# Protein content of human MCF7 and T47D breast cancer cells, untreated or treated with palbociclib [1-231 of 7410]

MCF7 and T47D are estrogen receptor-positive luminal breast cancer cell lines. Here they were grown for a week with vehicle or with palbociclib, a drug that blocks the cell-cycle kinases CDK4 and CDK6 and so holds cells in G1, and whole-cell protein was measured with isobaric tags. Both lines and both treatments are pooled, so the list describes these cells in general rather than any one condition.

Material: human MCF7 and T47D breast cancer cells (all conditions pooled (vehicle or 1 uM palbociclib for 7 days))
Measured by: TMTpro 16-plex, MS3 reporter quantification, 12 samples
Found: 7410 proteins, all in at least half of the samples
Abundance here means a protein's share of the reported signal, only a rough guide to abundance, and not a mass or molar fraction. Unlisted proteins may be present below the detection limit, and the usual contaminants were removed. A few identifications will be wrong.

| rank | gene | name | abundance (%) |
| --- | --- | --- | --- |
| 1 | AHNAK | Neuroblast differentiation-associated protein AHNAK | 0.81 |
| 2 | PLEC | Plectin | 0.56 |
| 3 | FLNA | Filamin-A | 0.5 |
| 4 | DYNC1H1 | Cytoplasmic dynein 1 heavy chain 1 | 0.37 |
| 5 | KRT8 | Keratin, type II cytoskeletal 8 | 0.34 |
| 6 | FLNB | Filamin-B | 0.32 |
| 7 | PRKDC | DNA-dependent protein kinase catalytic subunit | 0.32 |
| 8 | DSP | Desmoplakin | 0.3 |
| 9 | KRT18 | Keratin, type I cytoskeletal 18 | 0.29 |
| 10 | FASN | Fatty acid synthase | 0.27 |
| 11 | MYH9 | Myosin-9 | 0.27 |
| 12 | EPPK1 | Epiplakin | 0.25 |
| 13 | SPTAN1 | Spectrin alpha chain, non-erythrocytic 1 | 0.22 |
| 14 | RRBP1 | Ribosome-binding protein 1 | 0.22 |
| 15 | EEF2 | Elongation factor 2 | 0.21 |
| 16 | FKBP4 | Peptidyl-prolyl cis-trans isomerase FKBP4 | 0.21 |
| 17 | MYOF | Myoferlin | 0.2 |
| 18 | KRT19 | Keratin, type I cytoskeletal 19 | 0.2 |
| 19 | GCN1 | Stalled ribosome sensor GCN1 | 0.19 |
| 20 | HSPA5 | Endoplasmic reticulum chaperone BiP | 0.19 |
| 21 | GAPDH | Glyceraldehyde-3-phosphate dehydrogenase | 0.18 |
| 22 | P4HB | Protein disulfide-isomerase | 0.18 |
| 23 | PKM | Pyruvate kinase PKM | 0.18 |
| 24 | NCL | Nucleolin | 0.17 |
| 25 | CLTC | Clathrin heavy chain 1 | 0.17 |
| 26 | HSPD1 | 60 kDa heat shock protein, mitochondrial | 0.17 |
| 27 | HSPB1 | Heat shock protein beta-1 | 0.17 |
| 28 | IQGAP1 | Ras GTPase-activating-like protein IQGAP1 | 0.17 |
| 29 | HSPA8 | Heat shock cognate 71 kDa protein | 0.17 |
| 30 | NUMA1 | Nuclear mitotic apparatus protein 1 | 0.16 |
| 31 | CAND1 | Cullin-associated NEDD8-dissociated protein 1 | 0.16 |
| 32 | LMNA | Prelamin-A/C | 0.16 |
| 33 | LRPPRC | Leucine-rich PPR motif-containing protein, mitochondrial | 0.15 |
| 34 | PDIA4 | Protein disulfide-isomerase A4 | 0.15 |
| 35 | NPM1 | Nucleophosmin | 0.15 |
| 36 | TPR | Nucleoprotein TPR | 0.15 |
| 37 | HSP90AA1 | Heat shock protein HSP 90-alpha | 0.15 |
| 38 | PGK1 | Phosphoglycerate kinase 1 | 0.14 |
| 39 | HNRNPU | Heterogeneous nuclear ribonucleoprotein U | 0.14 |
| 40 | EEA1 | Early endosome antigen 1 | 0.14 |
| 41 | STIP1 | Stress-induced-phosphoprotein 1 | 0.14 |
| 42 | SPTBN1 | Spectrin beta chain, non-erythrocytic 1 | 0.14 |
| 43 | ENO1 | Alpha-enolase | 0.14 |
| 44 | CKAP5 | Cytoskeleton-associated protein 5 | 0.14 |
| 45 | VCL | Vinculin | 0.13 |
| 46 | GOLGB1 | Golgin subfamily B member 1 | 0.13 |
| 47 | UBA1 | Ubiquitin-like modifier-activating enzyme 1 | 0.13 |
| 48 | PRPF8 | Pre-mRNA-processing-splicing factor 8 | 0.13 |
| 49 | CCT8 | T-complex protein 1 subunit theta | 0.13 |
| 50 | SNRNP200 | U5 small nuclear ribonucleoprotein 200 kDa helicase | 0.13 |
| 51 | TLN1 | Talin-1 | 0.13 |
| 52 | HSPA9 | Stress-70 protein, mitochondrial | 0.13 |
| 53 | COPA | Coatomer subunit alpha | 0.13 |
| 54 | ACTN4 | Alpha-actinin-4 | 0.13 |
| 55 | EIF4G1 | Eukaryotic translation initiation factor 4 gamma 1 | 0.12 |
| 56 | KTN1 | Kinectin | 0.12 |
| 57 | MAP4 | Microtubule-associated protein 4 | 0.12 |
| 58 | PPIA | Peptidyl-prolyl cis-trans isomerase A | 0.12 |
| 59 | ALDOA | Fructose-bisphosphate aldolase A | 0.12 |
| 60 | EPRS1 | Bifunctional glutamate/proline--tRNA ligase | 0.12 |
| 61 | PPL | Periplakin | 0.12 |
| 62 | DHX9 | ATP-dependent RNA helicase A | 0.12 |
| 63 | GOLGA4 | Golgin subfamily A member 4 | 0.12 |
| 64 | CALR | Calreticulin | 0.12 |
| 65 | TCOF1 | Treacle protein | 0.12 |
| 66 | HUWE1 | E3 ubiquitin-protein ligase HUWE1 | 0.11 |
| 67 | ATP5F1A | ATP synthase F(1) complex subunit alpha, mitochondrial | 0.11 |
| 68 | UGDH | UDP-glucose 6-dehydrogenase | 0.11 |
| 69 | HK1 | Hexokinase-1 | 0.11 |
| 70 | RANBP2 | E3 SUMO-protein ligase RanBP2 | 0.11 |
| 71 | DDX21 | Nucleolar RNA helicase 2 | 0.11 |
| 72 | LMNB1 | Lamin-B1 | 0.11 |
| 73 | ANXA2 | Annexin A2 | 0.11 |
| 74 | SMC1A | Structural maintenance of chromosomes protein 1A | 0.11 |
| 75 | TRIM28 | Transcription intermediary factor 1-beta | 0.1 |
| 76 | HSP90B1 | Endoplasmin | 0.1 |
| 77 | G6PD | Glucose-6-phosphate 1-dehydrogenase | 0.1 |
| 78 | PARP1 | Poly [ADP-ribose] polymerase 1 | 0.1 |
| 79 | HSPA1B | Heat shock 70 kDa protein 1B | 0.1 |
| 80 | TKT | Transketolase | 0.1 |
| 81 | HSPA4 | Heat shock 70 kDa protein 4 | 0.1 |
| 82 | HSP90AB1 | Heat shock protein HSP 90-beta | 0.1 |
| 83 | MTHFD1 | C-1-tetrahydrofolate synthase, cytoplasmic | 0.1 |
| 84 | ACLY | ATP-citrate synthase | 0.1 |
| 85 | CFL1 | Cofilin-1 | 0.1 |
| 86 | MYH14 | Myosin-14 | 0.099 |
| 87 | HDLBP | Vigilin | 0.099 |
| 88 | BCAS1 | Breast carcinoma-amplified sequence 1 | 0.099 |
| 89 | GTF2I | General transcription factor II-I | 0.099 |
| 90 | DDB1 | DNA damage-binding protein 1 | 0.098 |
| 91 | GSN | Gelsolin | 0.098 |
| 92 | RPS3 | Small ribosomal subunit protein uS3 | 0.097 |
| 93 | MKI67 | Proliferation marker protein Ki-67 | 0.097 |
| 94 | CANX | Calnexin | 0.096 |
| 95 | PDIA3 | Protein disulfide-isomerase A3 | 0.096 |
| 96 | CCT5 | T-complex protein 1 subunit epsilon | 0.094 |
| 97 | UBR4 | E3 ubiquitin-protein ligase UBR4 | 0.093 |
| 98 | NPEPPS | Puromycin-sensitive aminopeptidase | 0.091 |
| 99 | YWHAE | 14-3-3 protein epsilon | 0.091 |
| 100 | ATIC | Bifunctional purine biosynthesis protein ATIC | 0.091 |
| 101 | XRCC6 | X-ray repair cross-complementing protein 6 | 0.091 |
| 102 | CKAP4 | Cytoskeleton-associated protein 4 | 0.091 |
| 103 | TALDO1 | Transaldolase | 0.09 |
| 104 | YWHAZ | 14-3-3 protein zeta/delta | 0.09 |
| 105 | PSME1 | Proteasome activator complex subunit 1 | 0.09 |
| 106 | HYOU1 | Hypoxia up-regulated protein 1 | 0.09 |
| 107 | PDCD6IP | Programmed cell death 6-interacting protein | 0.09 |
| 108 | EIF3A | Eukaryotic translation initiation factor 3 subunit A | 0.089 |
| 109 | NHERF1 | Na(+)/H(+) exchange regulatory cofactor NHE-RF1 | 0.089 |
| 110 | COPB2 | Coatomer subunit beta' | 0.089 |
| 111 | IMMT | MICOS complex subunit MIC60 | 0.089 |
| 112 | RAD50 | DNA repair protein RAD50 | 0.089 |
| 113 | VCP | Transitional endoplasmic reticulum ATPase | 0.089 |
| 114 | COPB1 | Coatomer subunit beta | 0.088 |
| 115 | AARS1 | Alanine--tRNA ligase, cytoplasmic | 0.088 |
| 116 | USP9X | Ubiquitin carboxyl-terminal hydrolase 9X | 0.088 |
| 117 | EEF1G | Elongation factor 1-gamma | 0.088 |
| 118 | NOLC1 | Nucleolar and coiled-body phosphoprotein 1 | 0.088 |
| 119 | HSPH1 | Heat shock protein 105 kDa | 0.088 |
| 120 | TRIP11 | Thyroid receptor-interacting protein 11 | 0.088 |
| 121 | GANAB | Neutral alpha-glucosidase AB | 0.087 |
| 122 | SF3B3 | Splicing factor 3B subunit 3 | 0.087 |
| 123 | AKAP9 | A-kinase anchor protein 9 | 0.087 |
| 124 | PSMD2 | 26S proteasome non-ATPase regulatory subunit 2 | 0.086 |
| 125 | TOP1 | DNA topoisomerase 1 | 0.085 |
| 126 | TPI1 | Triosephosphate isomerase | 0.085 |
| 127 | AHCY | Adenosylhomocysteinase | 0.085 |
| 128 | HDGF | Hepatoma-derived growth factor | 0.085 |
| 129 | PRRC2C | Protein PRRC2C | 0.084 |
| 130 | SF3B1 | Splicing factor 3B subunit 1 | 0.084 |
| 131 | NNT | NAD(P) transhydrogenase, mitochondrial | 0.084 |
| 132 | EVPL | Envoplakin | 0.084 |
| 133 | WDR1 | WD repeat-containing protein 1 | 0.084 |
| 134 | RPN1 | Dolichyl-diphosphooligosaccharide--protein glycosyltransferase subunit 1 | 0.083 |
| 135 | SND1 | Staphylococcal nuclease domain-containing protein 1 | 0.083 |
| 136 | STAT1 | Signal transducer and activator of transcription 1-alpha/beta | 0.082 |
| 137 | TUFM | Elongation factor Tu, mitochondrial | 0.082 |
| 138 | GLG1 | Golgi apparatus protein 1 | 0.082 |
| 139 | MDH2 | Malate dehydrogenase, mitochondrial | 0.082 |
| 140 | ADAR | Double-stranded RNA-specific adenosine deaminase | 0.081 |
| 141 | CTTN | Src substrate cortactin | 0.081 |
| 142 | SF3A1 | Splicing factor 3A subunit 1 | 0.081 |
| 143 | RPS3A | Small ribosomal subunit protein eS1 | 0.08 |
| 144 | YARS1 | Tyrosine--tRNA ligase, cytoplasmic | 0.08 |
| 145 | DDX46 | Probable ATP-dependent RNA helicase DDX46 | 0.08 |
| 146 | CTNNA1 | Catenin alpha-1 | 0.079 |
| 147 | HNRNPM | Heterogeneous nuclear ribonucleoprotein M | 0.079 |
| 148 | ATP2A2 | Sarcoplasmic/endoplasmic reticulum calcium ATPase 2 | 0.079 |
| 149 | ANXA6 | Annexin A6 | 0.079 |
| 150 | HIP1R | Huntingtin-interacting protein 1-related protein | 0.078 |
| 151 | PSMD1 | 26S proteasome non-ATPase regulatory subunit 1 | 0.078 |
| 152 | RPS4X | Small ribosomal subunit protein eS4, X isoform | 0.078 |
| 153 | SYNE2 | Nesprin-2 | 0.078 |
| 154 | ATP1A1 | Sodium/potassium-transporting ATPase subunit alpha-1 | 0.078 |
| 155 | CCAR2 | Cell cycle and apoptosis regulator protein 2 | 0.077 |
| 156 | IARS1 | Isoleucine--tRNA ligase, cytoplasmic | 0.077 |
| 157 | MYO1B | Unconventional myosin-Ib | 0.077 |
| 158 | UGGT1 | UDP-glucose:glycoprotein glucosyltransferase 1 | 0.077 |
| 159 | HADHA | Trifunctional enzyme subunit alpha, mitochondrial | 0.076 |
| 160 | RPL3 | Large ribosomal subunit protein uL3 | 0.076 |
| 161 | XRCC5 | X-ray repair cross-complementing protein 5 | 0.076 |
| 162 | PGD | 6-phosphogluconate dehydrogenase, decarboxylating | 0.076 |
| 163 | VARS1 | Valine--tRNA ligase | 0.076 |
| 164 | BCAP31 | B-cell receptor-associated protein 31 | 0.076 |
| 165 | CAP1 | Adenylyl cyclase-associated protein 1 | 0.075 |
| 166 | SEPTIN9 | Septin-9 | 0.075 |
| 167 | TCP1 | T-complex protein 1 subunit alpha | 0.074 |
| 168 | MYO6 | Unconventional myosin-VI | 0.074 |
| 169 | SYNCRIP | Heterogeneous nuclear ribonucleoprotein Q | 0.074 |
| 170 | OLA1 | Obg-like ATPase 1 | 0.073 |
| 171 | CSDE1 | Cold shock domain-containing protein E1 | 0.073 |
| 172 | CCT7 | T-complex protein 1 subunit eta | 0.073 |
| 173 | SF3B2 | Splicing factor 3B subunit 2 | 0.073 |
| 174 | UBAP2L | Ubiquitin-associated protein 2-like | 0.073 |
| 175 | PYGB | Glycogen phosphorylase, brain form | 0.072 |
| 176 | PPIB | Peptidyl-prolyl cis-trans isomerase B | 0.072 |
| 177 | DPP3 | Dipeptidyl peptidase 3 | 0.072 |
| 178 | DDX3X | ATP-dependent RNA helicase DDX3X | 0.072 |
| 179 | SMC2 | Structural maintenance of chromosomes protein 2 | 0.071 |
| 180 | LAP3 | Cytosol aminopeptidase | 0.071 |
| 181 | NASP | Nuclear autoantigenic sperm protein | 0.071 |
| 182 | HADHB | Trifunctional enzyme subunit beta, mitochondrial | 0.071 |
| 183 | ECPAS | Proteasome adapter and scaffold protein ECM29 | 0.071 |
| 184 | EEF1A1 | Elongation factor 1-alpha 1 | 0.071 |
| 185 | CHD4 | Chromodomain-helicase-DNA-binding protein 4 | 0.071 |
| 186 | TFRC | Transferrin receptor protein 1 | 0.071 |
| 187 | PDCD11 | Protein RRP5 homolog | 0.07 |
| 188 | SERPINH1 | Serpin H1 | 0.07 |
| 189 | TXN | Thioredoxin | 0.07 |
| 190 | SLC25A24 | Mitochondrial adenyl nucleotide antiporter SLC25A24 | 0.07 |
| 191 | HNRNPA2B1 | Heterogeneous nuclear ribonucleoproteins A2/B1 | 0.069 |
| 192 | CTSD | Cathepsin D | 0.069 |
| 193 | MCM3 | DNA replication licensing factor MCM3 | 0.069 |
| 194 | USP7 | Ubiquitin carboxyl-terminal hydrolase 7 | 0.069 |
| 195 | PRDX1 | Peroxiredoxin-1 | 0.068 |
| 196 | NAMPT | Nicotinamide phosphoribosyltransferase | 0.068 |
| 197 | MACF1 | Microtubule-actin cross-linking factor 1, isoforms 1/2/3/4/5 | 0.068 |
| 198 | CSE1L | Exportin-2 | 0.068 |
| 199 | SSB | Lupus La protein | 0.067 |
| 200 | PPP2R1A | Serine/threonine-protein phosphatase 2A 65 kDa regulatory subunit A alpha isoform | 0.067 |
| 201 | HMGB1 | High mobility group protein B1 | 0.067 |
| 202 | ABCF1 | ATP-binding cassette sub-family F member 1 | 0.067 |
| 203 | FLII | Protein flightless-1 homolog | 0.067 |
| 204 | KIF5B | Kinesin-1 heavy chain | 0.067 |
| 205 | PITRM1 | Presequence protease, mitochondrial | 0.067 |
| 206 | KHSRP | Far upstream element-binding protein 2 | 0.067 |
| 207 | HNRNPL | Heterogeneous nuclear ribonucleoprotein L | 0.066 |
| 208 | NCKAP1 | Nck-associated protein 1 | 0.066 |
| 209 | RABEP1 | Rab GTPase-binding effector protein 1 | 0.066 |
| 210 | TNKS1BP1 | 182 kDa tankyrase-1-binding protein | 0.066 |
| 211 | SFPQ | Splicing factor, proline- and glutamine-rich | 0.066 |
| 212 | ATP5F1B | ATP synthase F(1) complex subunit beta, mitochondrial | 0.066 |
| 213 | XPO1 | Exportin-1 | 0.066 |
| 214 | MYH10 | Myosin-10 | 0.066 |
| 215 | EZR | Ezrin | 0.066 |
| 216 | CLIP1 | CAP-Gly domain-containing linker protein 1 | 0.066 |
| 217 | DIAPH1 | Protein diaphanous homolog 1 | 0.066 |
| 218 | TOP2B | DNA topoisomerase 2-beta | 0.065 |
| 219 | SEC16A | Protein transport protein Sec16A | 0.065 |
| 220 | RPL4 | Large ribosomal subunit protein uL4 | 0.065 |
| 221 | IDH1 | Isocitrate dehydrogenase [NADP] cytoplasmic | 0.065 |
| 222 | MDH1 | Malate dehydrogenase, cytoplasmic | 0.065 |
| 223 | EIF3CL | Eukaryotic translation initiation factor 3 subunit C-like protein | 0.065 |
| 224 | HNRNPC | Heterogeneous nuclear ribonucleoproteins C1/C2 | 0.064 |
| 225 | GMPS | GMP synthase [glutamine-hydrolyzing] | 0.064 |
| 226 | FAM120A | Constitutive coactivator of PPAR-gamma-like protein 1 | 0.064 |
| 227 | CNOT1 | CCR4-NOT transcription complex subunit 1 | 0.064 |
| 228 | NUP205 | Nuclear pore complex protein Nup205 | 0.064 |
| 229 | CAD | Multifunctional protein CAD | 0.064 |
| 230 | HNRNPK | Heterogeneous nuclear ribonucleoprotein K | 0.064 |
| 231 | RPS2 | Small ribosomal subunit protein uS5 | 0.064 |

Values are each protein's share of the total measured signal, not absolute amounts. Very large scaffold proteins such as AHNAK, plectin, filamins and desmoplakin lead the list, alongside the luminal epithelial keratins 8, 18 and 19. Fatty acid synthase, ER chaperones and glycolytic enzymes also rank high. Abundances summed over many peptides tend to favour large proteins, so the relative order of the biggest ones is best read with that in mind.